## Nucleotide profile of the heart in sedentary adult male F344 rats

This profile comes from adult male Fischer 344 rats kept as sedentary controls alongside an 8-week progressive treadmill training program; the controls were placed on a stationary treadmill on the same schedule. A targeted LC-MS/MS assay measured nucleotide triphosphates, diphosphates and monophosphates, nucleotide sugars, purine bases and the pyridine cofactors NAD(H) and NADP(H) in heart tissue extracts.

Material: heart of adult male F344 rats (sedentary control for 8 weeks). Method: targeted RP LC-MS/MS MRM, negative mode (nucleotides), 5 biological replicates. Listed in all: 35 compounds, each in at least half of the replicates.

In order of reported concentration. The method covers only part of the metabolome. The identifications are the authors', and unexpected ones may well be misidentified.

ATP
AMP
ADP
NAD+
NADH
GTP
NADPH
UTP
UDP-galactose
CTP
Adenine
NADP+
GMP
GDP
UDP
IMP
UMP
Hypoxanthine
GDP-mannose
S-AMP
CDP
ADP-ribose
CMP
NMN
Guanosine
5'-Methylthioadenosine
dCTP
S-Adenosylhomocysteine
dATP
ZMP
dTTP
PRPP
AICAR
Guanine
XMP

Adenine nucleotides dominate, with ATP first and AMP and ADP next, followed by NAD+; GTP and UTP are the most plentiful non-adenine triphosphates. AMP is likely inflated by post-mortem ATP hydrolysis during tissue collection, so energy-charge estimates should be read with care. UDP-galactose and GDP-mannose, precursors for glycosylation, are detected at modest levels.